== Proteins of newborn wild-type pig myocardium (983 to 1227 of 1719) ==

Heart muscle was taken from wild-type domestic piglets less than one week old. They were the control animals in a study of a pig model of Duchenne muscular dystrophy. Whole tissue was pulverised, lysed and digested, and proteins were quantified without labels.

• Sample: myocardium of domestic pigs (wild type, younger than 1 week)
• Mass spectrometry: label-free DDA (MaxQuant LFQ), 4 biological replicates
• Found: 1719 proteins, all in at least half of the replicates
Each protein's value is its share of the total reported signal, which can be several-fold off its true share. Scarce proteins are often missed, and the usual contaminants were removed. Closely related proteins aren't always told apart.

983. CAV2, Caveolin-2  36 ppm
984. NP_001230525.1, KH domain-containing, RNA-binding, signal transduction-associated protein 1  36 ppm
985. RPS26, Small ribosomal subunit protein eS26  36 ppm, found in 3 of 4
986. SNRPA, U1 small nuclear ribonucleoprotein A  36 ppm
987. STAT1, Signal transducer and activator of transcription 1  36 ppm
988. XP_003130289.1, mitochondrial-processing peptidase subunit beta  36 ppm
989. NP_001230997.1, 60S ribosomal protein L13a isoform 1  36 ppm
990. XP_020956854.1, OCIA domain-containing protein 1 isoform X1  36 ppm
991. XP_020946096.1, poly(U)-binding-splicing factor PUF60 isoform X2  36 ppm
992. XP_005663867.1, thiosulfate sulfurtransferase isoform X2  35 ppm, found in 3 of 4
993. RPL21, Large ribosomal subunit protein eL21  35 ppm
994. NP_001231553.1, eukaryotic translation initiation factor 3 subunit I  35 ppm
995. XP_020948470.1, protein phosphatase 1 regulatory subunit 12A  35 ppm
996. XP_013837467.1, monoglyceride lipase isoform X1  35 ppm
997. XP_020950991.1, TAR DNA-binding protein 43  35 ppm
998. XP_005661508.1, vesicular integral-membrane protein VIP36 isoform X1  35 ppm
999. XP_020930531.1, RNA-binding protein with multiple splicing isoform X10  35 ppm
1000. NP_001231278.1, eukaryotic translation initiation factor 1A, Y-linked  35 ppm
1001. XP_020926223.1, protein TFG isoform X4  35 ppm
1002. NP_001230825.1, glutaredoxin-3  35 ppm
1003. XP_005670197.1, 60S ribosomal protein L35a  35 ppm
1004. XP_020944979.1, aspartyl/asparaginyl beta-hydroxylase isoform X6  35 ppm
1005. XP_020934043.1, core histone macro-H2A.1 isoform X4  34 ppm
1006. YP_004021577.1, cytochrome c oxidase subunit I (mitochondrion)  34 ppm
1007. XP_020947093.1, serine hydrolase-like protein 2 isoform X2  34 ppm
1008. NP_001231927.1, transcription factor BTF3  34 ppm
1009. XP_020925076.1, coatomer subunit gamma-1  34 ppm
1010. XP_003124275.1, 26S proteasome non-ATPase regulatory subunit 13  34 ppm
1011. XP_013849177.1, protein NipSnap homolog 3A-like isoform X2  34 ppm, found in 3 of 4
1012. XP_013841261.2, transcriptional activator protein Pur-beta  34 ppm
1013. XP_020923642.1, protein flightless-1 homolog isoform X2  34 ppm
1014. XP_020938415.1, coronin-1B  34 ppm
1015. XP_020932475.1, RNA-binding protein 4 isoform X1  34 ppm
1016. XP_005656706.1, prolargin  34 ppm
1017. XP_013837621.1, elongation factor G, mitochondrial isoform X2  34 ppm
1018. XP_003358222.2, polymerase delta-interacting protein 2  34 ppm
1019. XP_001928904.2, peroxisomal biogenesis factor 19 isoform X1  34 ppm
1020. XP_013852265.1, microsomal glutathione S-transferase 3 isoform X1  34 ppm
1021. NP_001231758.1, 40S ribosomal protein S13  34 ppm
1022. XP_020955776.1, ribosyldihydronicotinamide dehydrogenase  34 ppm
1023. XP_005654087.1, profilin-2 isoform X1  33 ppm
1024. HPRT1, Hypoxanthine-guanine phosphoribosyltransferase  33 ppm
1025. XP_001929185.1, eukaryotic translation initiation factor 2 subunit 2  33 ppm
1026. XP_003483483.2, 2-methoxy-6-polyprenyl-1,4-benzoquinol methylase, mitochondrial  33 ppm
1027. XP_005668988.1, nucleoside diphosphate kinase A isoform X1  33 ppm
1028. NP_001231022.1, glucosamine-6-phosphate isomerase 1  33 ppm
1029. XP_020920724.1, presequence protease, mitochondrial isoform X4  33 ppm
1030. XP_003123949.1, isochorismatase domain-containing protein 1  33 ppm
1031. XP_013839642.1, 26S proteasome non-ATPase regulatory subunit 14  33 ppm, found in 3 of 4
1032. XP_003134774.1, leiomodin-2  33 ppm
1033. XP_003127605.2, 6-phosphogluconate dehydrogenase, decarboxylating  33 ppm
1034. XP_005663495.1, protein S100-A10 isoform X1  33 ppm
1035. XP_003126970.2, nuclear transport factor 2  33 ppm
1036. XP_005657399.1, RNA-binding protein EWS isoform X11  33 ppm
1037. XP_003131557.1, 60S ribosomal protein L19  33 ppm
1038. NP_001230751.1, aflatoxin B1 aldehyde reductase member 2  33 ppm
1039. XP_003122256.1, endonuclease G, mitochondrial  33 ppm
1040. XP_003124018.1, heterogeneous nuclear ribonucleoprotein A0  33 ppm, found in 2 of 4
1041. PTBP1, Polypyrimidine tract-binding protein 1  33 ppm
1042. POR, NADPH--cytochrome P450 reductase  33 ppm
1043. XP_003480866.3, ATP-dependent Clp protease proteolytic subunit, mitochondrial  33 ppm
1044. XP_003126523.1, Y-box-binding protein 3 isoform X1  33 ppm
1045. XP_020949631.1, protein NDRG4 isoform X4  33 ppm
1046. DDO, D-aspartate oxidase  33 ppm
1047. XP_020941824.1, myosin-11  33 ppm
1048. NP_001124208.1, bifunctional purine biosynthesis protein ATIC  32 ppm
1049. XP_020945342.1, heterogeneous nuclear ribonucleoprotein Q isoform X3  32 ppm
1050. NP_999319.2, thioredoxin reductase 1, cytoplasmic  32 ppm
1051. XP_003132297.1, WD repeat-containing protein 82  32 ppm
1052. XP_020955819.1, thioredoxin domain-containing protein 5  32 ppm
1053. APEH, Acylamino-acid-releasing enzyme  32 ppm
1054. XP_020946209.1, collagen alpha-1(XIV) chain isoform X4  32 ppm
1055. NP_001302733.1, splicing factor U2AF 65 kDa subunit  32 ppm
1056. XP_005666094.2, exportin-5  32 ppm
1057. XP_003130369.3, calcyclin-binding protein isoform X1  32 ppm
1058. ARL6IP5, PRA1 family protein 3  32 ppm, found in 3 of 4
1059. NP_998901.1, cGMP-inhibited 3,5-cyclic phosphodiesterase A  32 ppm
1060. XP_020924419.1, dystroglycan  31 ppm
1061. XP_020948160.1, cat eye syndrome critical region protein 5  31 ppm
1062. NP_001230414.1, valacyclovir hydrolase precursor  31 ppm
1063. XP_013841770.2, stomatin-like protein 2, mitochondrial  31 ppm
1064. XP_005671209.1, growth hormone-inducible transmembrane protein isoform X1  31 ppm
1065. XP_020933514.1, 60S ribosomal protein L17 isoform X1  31 ppm, found in 3 of 4
1066. XP_003354827.1, prenylcysteine oxidase 1  31 ppm, found in 3 of 4
1067. XP_003135349.1, ribose-phosphate pyrophosphokinase 1  31 ppm
1068. XP_020922671.1, protein NipSnap homolog 3A  31 ppm
1069. XP_005668813.2, band 3 anion transport protein isoform X1  31 ppm
1070. NP_001230627.1, 1,2-dihydroxy-3-keto-5-methylthiopentene dioxygenase  31 ppm
1071. XP_020931905.1, 60S ribosomal protein L37a isoform X2  31 ppm
1072. XP_020917931.1, eukaryotic translation initiation factor 3 subunit F  31 ppm
1073. XP_020924979.1, protein SEC13 homolog  31 ppm
1074. XP_020940443.1, transforming growth factor-beta-induced protein ig-h3  31 ppm
1075. XP_020925797.1, serine/threonine-protein kinase PAK 2  30 ppm
1076. XP_003358692.1, latexin  30 ppm
1077. XP_020923906.1, actin-related protein 2/3 complex subunit 4 isoform X2  30 ppm
1078. XP_003125110.3, AP2-associated protein kinase 1 isoform X5  30 ppm
1079. XP_020927969.1, utrophin isoform X11  30 ppm
1080. XP_005673383.1, drebrin-like protein isoform X2  30 ppm
1081. GALM, Galactose mutarotase  30 ppm
1082. XP_020924121.1, 60S ribosomal protein L15 isoform X1  30 ppm, found in 3 of 4
1083. XP_020946699.1, eukaryotic translation initiation factor 3 subunit L isoform X1  30 ppm
1084. XP_003355772.1, adenine phosphoribosyltransferase isoform X4  30 ppm
1085. XP_005664408.2, Golgi apparatus protein 1  30 ppm
1086. SDHD, Succinate dehydrogenase [ubiquinone] cytochrome b small subunit, mitochondrial  30 ppm, found in 3 of 4
1087. NP_999309.1, peroxiredoxin-5, mitochondrial  30 ppm, found in 3 of 4
1088. NP_001106688.1, 60S ribosomal protein L7  29 ppm
1089. XP_005662846.3, peroxidasin homolog isoform X3  29 ppm
1090. XP_003483683.2, glutathione reductase, mitochondrial  29 ppm
1091. XP_020932204.1, myotilin isoform X1  29 ppm, found in 3 of 4
1092. XP_020947083.1, protein kinase C and casein kinase substrate in neurons protein 2 isoform X2  29 ppm
1093. XP_003483500.1, splicing factor 3A subunit 1  29 ppm
1094. XP_003483009.1, 26S proteasome non-ATPase regulatory subunit 12  29 ppm
1095. XP_020945450.1, ubiquitin-associated protein 2-like isoform X30  29 ppm
1096. XP_005667488.1, cell surface glycoprotein MUC18 isoform X1  29 ppm
1097. NP_001116676.1, tenascin-X precursor  29 ppm
1098. XP_003132744.2, PEST proteolytic signal-containing nuclear protein  29 ppm
1099. NP_001157478.1, protein AMBP precursor  29 ppm
1100. CLU, Clusterin  29 ppm
1101. XP_001929525.3, mitogen-activated protein kinase 14 isoform X1  29 ppm
1102. XP_001927816.1, phosphatidylinositol transfer protein beta isoform isoform X2  29 ppm
1103. XP_020936417.1, emerin isoform X2  29 ppm, found in 3 of 4
1104. XP_020951820.1, ubiquitin carboxyl-terminal hydrolase 14 isoform X2  29 ppm
1105. XP_003359859.2, transportin-1 isoform X2  29 ppm
1106. NP_001193269.1, cell cycle and apoptosis regulator protein 2  29 ppm
1107. XP_003128059.3, UMP-CMP kinase  29 ppm
1108. XP_003134971.2, cytochrome c-type heme lyase  29 ppm
1109. NP_001173223.1, apolipoprotein A-II precursor  29 ppm, found in 2 of 4
1110. XP_020925123.1, protein CDV3 homolog  28 ppm
1111. XP_020921077.1, paraspeckle component 1 isoform X1  28 ppm
1112. XP_020949932.1, nucleoside diphosphate-linked moiety X motif 19  28 ppm, found in 3 of 4
1113. XP_020950223.1, vasodilator-stimulated phosphoprotein isoform X6  28 ppm
1114. NP_001090941.1, SRA stem-loop-interacting RNA-binding protein, mitochondrial  28 ppm, found in 3 of 4
1115. NP_001041535.1, jupiter microtubule associated homolog 2  28 ppm
1116. XP_020931921.1, small membrane A-kinase anchor protein  28 ppm
1117. XP_005665216.2, tubulointerstitial nephritis antigen-like isoform X1  28 ppm, found in 3 of 4
1118. XP_003358841.2, coiled-coil domain-containing protein 58  28 ppm
1119. XP_020938559.1, 2-oxoisovalerate dehydrogenase subunit beta, mitochondrial isoform X1  28 ppm
1120. NP_001153064.1, cytochrome b5 type B  28 ppm
1121. XP_001929620.1, heat shock protein beta-8  28 ppm
1122. XP_001927120.1, carbonyl reductase family member 4 isoform X1  28 ppm
1123. XP_003483226.1, mitochondrial carnitine/acylcarnitine carrier protein  28 ppm
1124. XP_003484266.1, vesicle-trafficking protein SEC22b  28 ppm
1125. XP_003357800.1, ras-related protein Rab-18 isoform X1  28 ppm
1126. XP_020950042.1, 26S protease regulatory subunit 6B  27 ppm
1127. XP_005660730.1, barrier-to-autointegration factor  27 ppm
1128. XP_013834519.2, importin-7 isoform X1  27 ppm, found in 3 of 4
1129. XP_020946892.1, integrin alpha-7  27 ppm
1130. XP_020945107.1, TIP41-like protein isoform X4  27 ppm
1131. XP_020933926.1, RNA-binding protein 39 isoform X6  27 ppm
1132. XP_020940899.1, rho GTPase-activating protein 1 isoform X2  27 ppm
1133. VTN, Vitronectin  27 ppm, found in 3 of 4
1134. XP_005673553.1, peroxiredoxin-4 isoform X2  27 ppm, found in 3 of 4
1135. XP_003121223.2, beta-taxilin isoform X1  27 ppm
1136. XP_020939683.1, scaffold attachment factor B1 isoform X2  27 ppm
1137. XP_020939477.1, dynamin-2 isoform X19  27 ppm
1138. NP_001121929.1, pre-mRNA-processing factor 19  27 ppm
1139. XP_020921780.1, glyoxylate reductase/hydroxypyruvate reductase  26 ppm, found in 3 of 4
1140. XP_020930925.1, vigilin  26 ppm
1141. XP_020922091.1, THO complex subunit 4 isoform X2  26 ppm
1142. XP_020932186.1, delta-sarcoglycan isoform X1  26 ppm
1143. XP_005661704.1, septin-8 isoform X7  26 ppm
1144. NP_001231072.1, sorcin isoform 2  26 ppm
1145. XP_020944686.1, eukaryotic translation initiation factor 3 subunit E  26 ppm
1146. XP_005662305.1, asporin isoform X1  26 ppm
1147. XP_020950368.1, U1 small nuclear ribonucleoprotein 70 kDa  26 ppm
1148. NP_001172064.1, actin-related protein 2/3 complex subunit 3  26 ppm
1149. CAPZA1, F-actin-capping protein subunit alpha-1  26 ppm
1150. XP_005653330.2, xaa-Pro dipeptidase  26 ppm
1151. NP_001157273.1, insulin-like growth factor-binding protein 7 precursor  26 ppm, found in 3 of 4
1152. XP_003127282.4, serine/threonine-protein phosphatase 5  26 ppm
1153. XP_020942201.1, 5-demethoxyubiquinone hydroxylase, mitochondrial isoform X2  26 ppm
1154. NP_001245315.1, DNA topoisomerase 2-beta  26 ppm
1155. XP_020928443.1, armadillo repeat protein deleted in velo-cardio-facial syndrome isoform X7  26 ppm
1156. NP_001231793.1, mitochondrial pyruvate carrier 1  26 ppm, found in 3 of 4
1157. XP_013837936.1, CD166 antigen isoform X2  25 ppm, found in 2 of 4
1158. NP_001231011.1, enoyl-  25 ppm
1159. XP_003357009.1, immunoglobulin J chain  25 ppm
1160. XP_013854793.2, dnaJ homolog subfamily B member 4 isoform X1  25 ppm
1161. NP_001038024.1, serine/threonine-protein phosphatase PP1-alpha catalytic subunit  25 ppm
1162. RPS23, Small ribosomal subunit protein uS12  25 ppm
1163. XP_003125251.2, cytochrome c oxidase subunit 7A-related protein, mitochondrial isoform X4  25 ppm
1164. XP_005669190.1, myb-binding protein 1A isoform X2  25 ppm
1165. XP_001928925.1, activator of 90 kDa heat shock protein ATPase homolog 1  25 ppm
1166. NP_001172070.1, ornithine aminotransferase, mitochondrial  25 ppm
1167. XP_013841614.1, E3 ubiquitin-protein ligase HUWE1 isoform X11  25 ppm, found in 3 of 4
1168. NP_001138374.1, proteasome subunit beta type-3  25 ppm
1169. NP_001177142.1, small nuclear ribonucleoprotein F  25 ppm, found in 3 of 4
1170. XP_020923182.1, bleomycin hydrolase  25 ppm
1171. XP_020922719.1, LIM and SH3 domain protein 1 isoform X1  25 ppm, found in 3 of 4
1172. NP_001230423.1, RNA transcription, translation and transport factor protein  25 ppm
1173. XP_003132745.1, 60S ribosomal protein L24  25 ppm, found in 3 of 4
1174. NP_001185851.1, mitogen-activated protein kinase 1  25 ppm
1175. XP_020936813.1, mitochondrial-processing peptidase subunit alpha  25 ppm
1176. XP_003129897.3, mitochondrial import inner membrane translocase subunit Tim8 B  25 ppm
1177. XP_005674076.1, prefoldin subunit 3 isoform X1  24 ppm
1178. XP_020951826.1, small nuclear ribonucleoprotein Sm D1 isoform X2  24 ppm
1179. XP_020925190.1, coatomer subunit beta  24 ppm, found in 3 of 4
1180. XP_003357366.1, coatomer subunit delta  24 ppm
1181. XP_020919646.1, dnaJ homolog subfamily A member 1 isoform X1  24 ppm, found in 3 of 4
1182. XP_020925548.1, methylcrotonoyl-CoA carboxylase subunit alpha, mitochondrial isoform X3  24 ppm, found in 3 of 4
1183. DDOST, Dolichyl-diphosphooligosaccharide--protein glycosyltransferase 48 kDa subunit  24 ppm
1184. NP_001116576.1, cathepsin Z precursor  24 ppm
1185. XP_020923822.1, 26S proteasome non-ATPase regulatory subunit 5  24 ppm
1186. XP_020951938.1, FH1/FH2 domain-containing protein 3 isoform X7  24 ppm
1187. XP_005657043.2, mitochondrial Rho GTPase 1 isoform X4  24 ppm
1188. XP_020933696.1, ribosome-binding protein 1 isoform X2  24 ppm
1189. THOP1, Thimet oligopeptidase  24 ppm
1190. XP_001926034.2, vacuolar protein sorting-associated protein 26A isoform X1  24 ppm
1191. XP_003360255.2, proteasome subunit alpha type-2  24 ppm, found in 3 of 4
1192. NP_001230148.1, protein Niban 1  24 ppm, found in 3 of 4
1193. NP_001172062.1, ubiquitin-conjugating enzyme E2 L3  24 ppm, found in 3 of 4
1194. NP_001020400.1, fatty acid-binding protein, brain  24 ppm, found in 3 of 4
1195. XP_003359292.1, 40S ribosomal protein S24 isoform X5  24 ppm, found in 3 of 4
1196. XP_005663582.1, RNA-binding protein 8A isoform X2  24 ppm
1197. NP_001231315.1, peptidyl-prolyl cis-trans isomerase D  24 ppm
1198. NP_001161122.1, S-adenosylmethionine synthase isoform type-2  24 ppm
1199. XP_003354527.2, serrate RNA effector molecule homolog  24 ppm, found in 3 of 4
1200. XP_013844371.2, putative hydroxypyruvate isomerase isoform X2  24 ppm
1201. XP_003125697.1, dermatopontin  24 ppm, found in 3 of 4
1202. NP_001231078.1, COP9 signalosome complex subunit 3  24 ppm, found in 3 of 4
1203. XP_020949447.1, pyruvate dehydrogenase phosphatase regulatory subunit, mitochondrial isoform X1  24 ppm
1204. XP_005665953.2, 40S ribosomal protein S10 isoform X1  24 ppm
1205. XP_005660860.1, ferritin heavy chain isoform X1  24 ppm, found in 3 of 4
1206. XP_020937324.1, eukaryotic translation initiation factor 5  23 ppm
1207. XP_020918145.1, cytosolic non-specific dipeptidase isoform X1  23 ppm
1208. XP_005660857.1, isoaspartyl peptidase/L-asparaginase isoform X2  23 ppm
1209. XP_020922420.1, probable ATP-dependent RNA helicase DDX5 isoform X2  23 ppm
1210. XP_003482893.1, malignant T-cell-amplified sequence 1  23 ppm
1211. XP_005661932.1, 28 kDa heat- and acid-stable phosphoprotein  23 ppm
1212. XP_020942250.1, eukaryotic peptide chain release factor GTP-binding subunit ERF3A isoform X2  23 ppm
1213. XP_003123722.1, transmembrane emp24 domain-containing protein 9  23 ppm, found in 3 of 4
1214. XP_020928972.1, palladin isoform X4  23 ppm
1215. XP_020951579.1, proteasome subunit beta type-2  23 ppm
1216. XP_005653848.2, cytochrome c oxidase protein 20 homolog  23 ppm
1217. XP_003134450.6, charged multivesicular body protein 4b  23 ppm, found in 3 of 4
1218. XP_020923841.1, glycogen synthase kinase-3 beta isoform X1  23 ppm
1219. XP_020957890.1, voltage-dependent calcium channel subunit alpha-2/delta-1 isoform X19  23 ppm
1220. XP_005667355.1, cullin-5 isoform X1  23 ppm
1221. XP_020939442.1, eukaryotic translation initiation factor 3 subunit G  23 ppm
1222. XP_020937147.1, target of Myb protein 1 isoform X3  23 ppm
1223. OXSR1, Serine/threonine-protein kinase OSR1  23 ppm
1224. XP_013841474.1, phospholipase A-2-activating protein isoform X2  23 ppm
1225. XP_003122635.3, splicing factor 1  23 ppm
1226. COPS6, COP9 signalosome complex subunit 6  23 ppm
1227. XP_005663027.1, pyruvate dehyrogenase phosphatase catalytic subunit 1 isoform X4  23 ppm